Alpha-galactosidase 3 (AGAL3), Arabidopsis thaliana

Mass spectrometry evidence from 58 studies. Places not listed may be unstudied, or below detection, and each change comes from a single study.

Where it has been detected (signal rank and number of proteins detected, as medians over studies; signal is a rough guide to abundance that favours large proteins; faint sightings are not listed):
• root  no. 320 of 4800 (7 studies, 59 to 780)
• dry seed  no. 260 of 2800 (1 study)
• seed  no. 370 of 4600 (2 studies, 300 to 440)
• leaf epidermis (Arabidopsis thaliana with Fusarium graminearum)  no. 940 of 3600 (1 study)
• seedling  no. 1100 of 4100 (18 studies, middle half 840 to 1500)
• cultured cells  no. 1100 of 3500 (3 studies, 860 to 1800)
• leaf epidermis  no. 1100 of 3700 (1 study)
• whole plant  no. 1300 of 4600 (5 studies, 1200 to 1700)
• leaf trichomes  no. 650 of 940 (1 study)
• leaf  no. 1100 of 2700 (12 studies, middle half 940 to 1500)
• rosette  no. 1400 of 3800 (3 studies, 1400 to 2200)
• seedling (Arabidopsis thaliana with Actinacidiphila bryophytorum)  no. 1300 of 2400 (1 study)
• shoot  no. 1700 of 4100 (6 studies, 340 to 2000)
• cell suspension culture  no. 1900 of 4800 (1 study)
• seedling (Arabidopsis thaliana with Actinacidiphila cocklensis)  no. 1300 of 2400 (1 study)

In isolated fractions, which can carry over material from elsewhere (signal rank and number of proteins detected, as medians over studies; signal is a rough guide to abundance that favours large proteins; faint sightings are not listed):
• seed, monosomes  no. 330 of 6300 (1 study)
• hypocotyl, cytosol  no. 380 of 2900 (1 study)
• leaf apoplast, apoplastic fluid  no. 380 of 1800 (1 study)
• leaf apoplast, apoplastic fluid (Arabidopsis thaliana with Albugo laibachii)  no. 420 of 2000 (1 study)
• seed, polysomes  no. 800 of 5300 (1 study)
• leaf apoplast, apoplastic fluid (Arabidopsis thaliana with Albugo candida)  no. 520 of 2000 (1 study)
• cell suspension culture, soluble fraction  no. 1800 of 6000 (1 study)

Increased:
• pNHP1 line vs wild type, in leaves of 28-day-old Arabidopsis thaliana plants: 1.7× (n=3)
• pNHP2 line vs wild type, in leaves of 28-day-old Arabidopsis thaliana plants: 1.9× (n=3)
• bpg2 mutant with heterozygous uS10c deletion vs wild type, in 3-day-old Arabidopsis thaliana seedlings: 1.9× (n=3)
• lincomycin vs untreated, in Col-0, in 6-day-old Arabidopsis thaliana Col-0 seedlings: 1.5× (n=3)
• var1-1 mutant vs wild type, under cold stress at 12 °C, in whole Arabidopsis thaliana plants: 2.1× (n=3)
• carbon starvation vs control with carbon, in Arabidopsis thaliana Col-0 plants: 2.1× (n=4)
• nitrogen starvation vs control with nitrogen, in Arabidopsis thaliana Col-0 plants: 4.8× (n=4)
• carbon starvation vs control with carbon, in atg5 knockout, in Arabidopsis thaliana plants: 2.1× (n=4)
• nitrogen starvation vs control with nitrogen, in atg5 knockout, in Arabidopsis thaliana plants: 8.5× (n=4); this study has 4 more such comparisons

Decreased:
• phosphate vs phosphate-starved, in Arabidopsis thaliana suspension cell cultures: 1.8× (n=4)
• phosphate vs phosphite, in Arabidopsis thaliana suspension cell cultures: 1.6× (n=4)
• cold (5 °C, 7 days) in the dark vs 20 °C at standard light, both with dexamethasone, in leaves of hydroponically grown Arabidopsis thaliana Col-0 wild-type plants: 3.1×
• 48 h vs 26 h after imbibition, in seeds of Arabidopsis thaliana Col-0: 1.5× (n=3)
• 96 h white light vs 0 h (etiolated), in whole seedlings of Arabidopsis thaliana Col-0 grown 3 days in the dark: 1.6× (n=3)